Proteins captured from human HEK293 cell lysate by biotinylated papaverine compared with a biotinylated linker control

Papaverine is an opium-poppy alkaloid used clinically as a smooth-muscle relaxant. It is best known as a phosphodiesterase inhibitor, and in this study it emerged from a drug screen as an activator of the transcription factor GRHL1. To find proteins that bind it, papaverine carrying a biotin linker was immobilised on streptavidin beads and incubated with HEK293 cell lysate. Beads carrying the biotinylated linker alone served as the control, and the lysate was first incubated with the biotinylated linker control to reduce nonspecific binders.

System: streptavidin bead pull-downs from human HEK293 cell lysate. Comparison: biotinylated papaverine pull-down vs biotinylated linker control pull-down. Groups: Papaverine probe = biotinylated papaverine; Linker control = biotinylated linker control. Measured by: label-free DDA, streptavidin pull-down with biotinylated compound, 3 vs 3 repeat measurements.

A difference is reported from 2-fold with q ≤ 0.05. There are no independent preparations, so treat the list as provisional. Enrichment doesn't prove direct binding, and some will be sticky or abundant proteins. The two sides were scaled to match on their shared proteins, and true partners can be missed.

Of 847 proteins tested, 11 were enriched.

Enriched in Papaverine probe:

| Symbol | Accession | Protein | Fold | Replicates agreeing |
| --- | --- | --- | --- | --- |
| MACF1 | Q9UPN3 | Microtubule-actin cross-linking factor 1, isoforms 1/2/3/4/5 | 15x | 3/3 |
| FSCN1 | Q16658 | Fascin | 5.1x | 3/3 |
| TUBGCP2 | Q9BSJ2 | Gamma-tubulin complex component 2 | 3.8x | 3/3 |
| TUBGCP6 | Q96RT7 | Gamma-tubulin complex component 6 | 3.7x | 3/3 |
| TUBG1/TUBG2 | P23258 | Tubulin gamma-1 chain | 3.1x | 3/3 |
| FLNA | Q60FE5 | Filamin-A | 3x | 3/3 |
| ACTB | P60709 | Actin, cytoplasmic 1 | 2.9x | 3/3 |
| SEPTIN6 | Q14141 | Septin-6 | 2.8x | 3/3 |
| CNN3 | Q15417 | Calponin-3 | 2.5x | 3/3 |
| ACTG1 | P63261 | Actin, cytoplasmic 2 | 2.5x | 3/3 |
| SEPTIN8 | Q92599 | Septin-8 | 2x | 3/3 |

The proteins enriched on the papaverine beads are almost all cytoskeletal. They include actins, the actin-bundling and cross-linking proteins fascin, filamin-A and calponin-3, the large actin–microtubule linker MACF1, septins, and three parts of the gamma-tubulin ring complex (TUBG1, TUBGCP2, TUBGCP6). Because these proteins sit in large assemblies, many of them probably co-purify through their partners and do not bind papaverine directly. The three replicates per condition are technical repeats, not independent biological samples.